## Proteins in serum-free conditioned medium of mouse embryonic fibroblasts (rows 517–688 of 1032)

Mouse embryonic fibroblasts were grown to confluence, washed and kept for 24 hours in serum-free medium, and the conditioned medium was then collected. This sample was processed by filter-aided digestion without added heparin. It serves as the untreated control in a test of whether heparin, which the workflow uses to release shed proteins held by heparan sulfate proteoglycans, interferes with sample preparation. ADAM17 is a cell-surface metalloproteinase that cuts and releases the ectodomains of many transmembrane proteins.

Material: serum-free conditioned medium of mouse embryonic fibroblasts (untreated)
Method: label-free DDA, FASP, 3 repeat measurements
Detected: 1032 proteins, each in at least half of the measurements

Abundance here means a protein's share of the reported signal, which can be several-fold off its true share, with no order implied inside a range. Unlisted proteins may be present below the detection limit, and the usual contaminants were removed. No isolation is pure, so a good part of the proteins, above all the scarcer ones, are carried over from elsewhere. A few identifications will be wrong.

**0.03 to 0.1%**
gene_name	protein_name	known_location
Acat2	Acetyl-CoA acetyltransferase, cytosolic	cytoplasm and cytosol
Atp6ap1	V-type proton ATPase subunit S1	endoplasmic reticulum and cytoplasmic vesicle
Copb2	Coatomer subunit beta'	cytoplasm and cytosol
Ctnnb1	Catenin beta-1	cytoplasm and nucleus
Dctn1	Dynactin subunit 1	cytoplasm and cytoskeleton
Ddx17	Probable ATP-dependent RNA helicase DDX17	nucleus and nucleolus
Dhx15	ATP-dependent RNA helicase DHX15	nucleus and nucleolus
Dync1h1	Cytoplasmic dynein 1 heavy chain 1	cytoplasm and cytoskeleton
H1-5	Histone H1.5	nucleus and chromosome
Idi1	Isopentenyl-diphosphate Delta-isomerase 1	peroxisome
Loxl3	Lysyl oxidase homolog 3	secreted and extracellular space
Lrrc59	Leucine-rich repeat-containing protein 59	microsome membrane and endoplasmic reticulum
Mapre1	Microtubule-associated protein RP/EB family member 1	cytoplasm and cytoskeleton
Mob1a/Mob1b	MOB kinase activator 1A	
Ncam1	Neural cell adhesion molecule 1	cell membrane
Nrdc	Nardilysin	mitochondrion and cell projection
Pbdc1	Protein PBDC1	
Pfas	Phosphoribosylformylglycinamidine synthase	cytoplasm
Phpt1	14 kDa phosphohistidine phosphatase	cytoplasm
Pitpnb	Phosphatidylinositol transfer protein beta isoform	Golgi and endoplasmic reticulum
Plod3	Multifunctional procollagen lysine hydroxylase and glycosyltransferase LH3	rough endoplasmic reticulum and endoplasmic reticulum
Prps1/Prps2	Ribose-phosphate pyrophosphokinase 1	
Psmd2	26S proteasome non-ATPase regulatory subunit 2	
Qdpr	Dihydropteridine reductase	
Rac1/Rac2/Rac3	Ras-related C3 botulinum toxin substrate 1	cell membrane and melanosome
Rps21	Small ribosomal subunit protein eS21	cytoplasm and cytosol
Sdf4	45 kDa calcium-binding protein	Golgi
Serbp1	SERPINE1 mRNA-binding protein 1	cytoplasm and nucleus
Sfpq	Splicing factor, proline- and glutamine-rich	nucleus and cytoplasm
Tfg	TFG protein	

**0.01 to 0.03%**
gene	description	known_location
Acp1	Low molecular weight phosphotyrosine protein phosphatase	cytoplasm
Adh5	Alcohol dehydrogenase class-3	cytoplasm
Adsl	Adenylosuccinate lyase	
Aldh18a1	Delta-1-pyrroline-5-carboxylate synthase	mitochondrion
Aldh1a1	Aldehyde dehydrogenase 1A1	cytoplasm and cytosol
Anxa4	Annexin A4	zymogen granule membrane
Ap1g1	AP-1 complex subunit gamma-1	Golgi and cytoplasmic vesicle
Ap2b1	AP-2 complex subunit beta	cell membrane and membrane
Apeh	Acylamino-acid-releasing enzyme	cytoplasm
Aplp2	Amyloid beta precursor like protein 2	cell membrane and nucleus
Arcn1	Coatomer subunit delta	cytoplasm and Golgi
Arl3	ADP-ribosylation factor-like protein 3	Golgi and cytoplasm
Atp5f1a	ATP synthase F(1) complex subunit alpha, mitochondrial	mitochondrion and cell membrane
Blvra	Biliverdin reductase A	cytoplasm and cytosol
Blvrb	Flavin reductase (NADPH)	cytoplasm
Bpnt1	3'(2'),5'-bisphosphate nucleotidase 1	
Btf3	Transcription factor BTF3	cytoplasm and nucleus
Cald1	Caldesmon 1	
Caprin1	Caprin-1	cytoplasm and cytoplasmic ribonucleoprotein granule
Capza2	F-actin-capping protein subunit alpha-2	
Cbx1	Chromobox protein homolog 1	nucleus
Ccl7	C-C motif chemokine 7	secreted
Ccn1	CCN family member 1	secreted
Cd109	CD109 antigen	cell membrane
Cd81	CD81 antigen	cell membrane and basolateral cell membrane
Cdh13	Cadherin-13	cell membrane and cytoplasm
Cdk2/Cdk3	Cyclin-dependent kinase 2	cytoplasm and cytoskeleton
Chd4	Chromodomain-helicase-DNA-binding protein 4	nucleus and cytoplasm
Cnpy2	Protein canopy homolog 2	endoplasmic reticulum
Copg1	Coatomer subunit gamma-1	cytoplasm and cytosol
Cops2	COP9 signalosome complex subunit 2	cytoplasm and nucleus
Cops6	COP9 signalosome complex subunit 6	cytoplasm and nucleus
Copz1	Coatomer subunit zeta-1	cytoplasm and Golgi
Crkl	Crk-like protein	
Csrp1	Cysteine and glycine-rich protein 1	nucleus
Dcn	Decorin	secreted and extracellular space
Dcps	m7GpppX diphosphatase	cytoplasm and nucleus
Dctn2	Dynactin subunit 2	cytoplasm and cytoskeleton
Ddah1	N(G),N(G)-dimethylarginine dimethylaminohydrolase 1	
Ddah2	Putative hydrolase DDAH2	cytoplasm and mitochondrion
Dhx9	ATP-dependent RNA helicase A	nucleus and nucleoplasm
Dnajc8	DnaJ homolog subfamily C member 8	nucleus
Dnm1l	Dynamin-1-like protein	cytoplasm and cytosol
Dnph1	5-hydroxymethyl-dUMP N-hydrolase	cytoplasm and nucleus
Dynlrb1	Dynein light chain roadblock-type 1	cytoplasm and cytoskeleton
Ehd1	EH domain-containing protein 1	recycling endosome membrane and early endosome membrane
Eif1ax	Eukaryotic translation initiation factor 1A, X-chromosomal	cytoplasm
Eif2a	Eukaryotic translation initiation factor 2A	
Eif3e	Eukaryotic translation initiation factor 3 subunit E	cytoplasm and nucleus
Eif3g	Eukaryotic translation initiation factor 3 subunit G	cytoplasm and nucleus
Eif3k	Eukaryotic translation initiation factor 3 subunit K	nucleus and cytoplasm
Eif4b	Eukaryotic translation initiation factor 4B	
Eif4e	Eukaryotic translation initiation factor 4E	cytoplasm and p-body
Eif6	Eukaryotic translation initiation factor 6	cytoplasm and nucleus
Fxn	Frataxin, mitochondrial	mitochondrion and cytoplasm
G3bp1	Ras GTPase-activating protein-binding protein 1	cytoplasm and cytosol
Gart	Trifunctional purine biosynthetic protein adenosine-3	
Gfus	GDP-L-fucose synthase	
Gnai2/Gnai3/Gnao1/…	Guanine nucleotide-binding protein G(i) subunit alpha-2	cytoplasm and cytoskeleton
Gnb1	Guanine nucleotide-binding protein G(I)/G(S)/G(T) subunit beta-1	
Gnpda1	Glucosamine-6-phosphate deaminase 1	cytoplasm
Gps1	COP9 signalosome complex subunit 1	cytoplasm and nucleus
Grb2	Growth factor receptor-bound protein 2	nucleus and cytoplasm
Hk1	Hexokinase-1	mitochondrion and cytoplasm
Hmga1	High mobility group protein HMG-I/HMG-Y	nucleus and chromosome
Hmgn2	Non-histone chromosomal protein HMG-17	nucleus and cytoplasm
Hnrnpa3	Heterogeneous nuclear ribonucleoprotein A3	nucleus
Hnrnpm	Heterogeneous nuclear ribonucleoprotein M	nucleus
Hnrnpu	Heterogeneous nuclear ribonucleoprotein U	nucleus and chromosome
Hyou1	Hypoxia up-regulated protein 1	endoplasmic reticulum
Iars1	Isoleucine--tRNA ligase, cytoplasmic	cytoplasm and cytosol
Ide	Insulin-degrading enzyme	cytoplasm and cytosol
Idh1	Isocitrate dehydrogenase [NADP] cytoplasmic	cytoplasm and cytosol
Il1rl1	Interleukin-1 receptor-like 1	cell membrane and secreted
Ilf3	Interleukin enhancer-binding factor 3	nucleus and nucleolus
Impdh2	Inosine-5'-monophosphate dehydrogenase 2	cytoplasm and nucleus
Inpp1	Inositol polyphosphate 1-phosphatase	
Ipo4	Importin-4	cytoplasm and nucleus
Ipo7	Importin-7	cytoplasm and nucleus
Itga3	Integrin alpha-3	cell membrane and cell projection
Kpna2	Importin subunit alpha-1	cytoplasm and nucleus
Lgmn	Legumain	lysosome
Lsm2	U6 snRNA-associated Sm-like protein LSm2	nucleus
Lsm8	U6 snRNA-associated Sm-like protein LSm8	nucleus
Lta4h	Leukotriene A-4 hydrolase	cytoplasm
Map1b	Microtubule-associated protein 1B	cytoplasm and cytoskeleton
Map1lc3b	Microtubule-associated protein 1 light chain 3 beta	cytoplasmic vesicle and autophagosome membrane
Mix23	Protein MIX23	
Mxra8	Matrix remodeling-associated protein 8	cell membrane and cell junction
Myh10	Myosin-10	cell projection and lamellipodium
Nars1	Asparagine--tRNA ligase, cytoplasmic	cytoplasm
Nasp	Nuclear autoantigenic sperm protein	cytoplasm and nucleus
Nit2	Omega-amidase NIT2	cytoplasm
Nsfl1c	NSFL1 cofactor p47	nucleus and Golgi
Pafah1b3	Platelet-activating factor acetylhydrolase IB subunit alpha1	cytoplasm
Parp1	Poly [ADP-ribose] polymerase 1	chromosome and nucleus
Parva	Alpha-parvin	cell junction and focal adhesion
Pgm1	Phosphoglucomutase-1	cytoplasm
Pitpna	Phosphatidylinositol transfer protein alpha isoform	cytoplasm and nucleus
Ppa1	Inorganic pyrophosphatase	cytoplasm
Prdx3	Thioredoxin-dependent peroxide reductase, mitochondrial	mitochondrion and cytoplasm
Psmd11	26S proteasome non-ATPase regulatory subunit 11	
Psmd5	26S proteasome non-ATPase regulatory subunit 5	
Rad23a	UV excision repair protein RAD23 homolog A	nucleus
Rap1b/Rap1a	Ras-related protein Rap-1b	cell membrane and cytoplasm
Rbbp7	Histone-binding protein RBBP7	nucleus
Rnh1	Ribonuclease inhibitor	cytoplasm and nucleus
Rpl24	Large ribosomal subunit protein eL24	cytoplasm
Rpl5	Large ribosomal subunit protein uL18	cytoplasm and nucleus
Rpl8	Large ribosomal subunit protein uL2	cytoplasm
Rps18	Small ribosomal subunit protein uS13	cytoplasm
Rps25	Small ribosomal subunit protein eS25	cytoplasm
Rps28	Small ribosomal subunit protein eS28	cytoplasm and cytosol
Rps3a	Small ribosomal subunit protein eS1	cytoplasm and nucleus
Rps9	Small ribosomal subunit protein uS4	cytoplasm and nucleus
Rrm2	Ribonucleoside-diphosphate reductase subunit M2	cytoplasm and nucleus
Rsu1	Ras suppressor protein 1	
RTRAF	RNA transcription, translation and transport factor protein	nucleus and cytoplasm
Ruvbl2	RuvB-like 2	nucleus and nucleoplasm
Sae1	SUMO-activating enzyme subunit 1	nucleus
Safb	Scaffold attachment factor B1	nucleus
Sec23a	Protein transport protein Sec23A	cytoplasmic vesicle and copii-coated vesicle membrane
Sf3a3	Splicing factor 3A subunit 3	nucleus
Sh3bgrl3	SH3 domain-binding glutamic acid-rich-like protein 3	cytoplasm and cytosol
Snx12	Sorting nexin-12	membrane
Spr	Sepiapterin reductase	cytoplasm
Srsf1	Serine/arginine-rich splicing factor 1	cytoplasm and nucleus
Srsf2	Serine/arginine-rich splicing factor 2	nucleus and nucleoplasm
Sumo2	Small ubiquitin-related modifier 2	nucleus and pml body
Tardbp	TAR DNA-binding protein 43	nucleus and cytoplasm
Tgfbi	Transforming growth factor-beta-induced protein ig-h3	secreted and extracellular space
Tsn	Translin	cytoplasm and nucleus
Txndc12	Thioredoxin domain-containing protein 12	endoplasmic reticulum
Uap1l1	UDP-N-acetylhexosamine pyrophosphorylase-like protein 1	
Uba3	NEDD8-activating enzyme E1 catalytic subunit	
Ube2v1	Ubiquitin-conjugating enzyme E2 variant 1	nucleus
Uchl3/Uchl4	Ubiquitin carboxyl-terminal hydrolase isozyme L3	cytoplasm
Usp5	Ubiquitin carboxyl-terminal hydrolase 5	cytoplasm and stress granule
Vasn	Vasorin	membrane
Vcam1	Vascular cell adhesion protein 1	cell membrane and secreted
Ykt6	Synaptobrevin homolog YKT6	cytoplasm and cytosol
Zpr1	Zinc finger protein ZPR1	nucleus and cytoplasm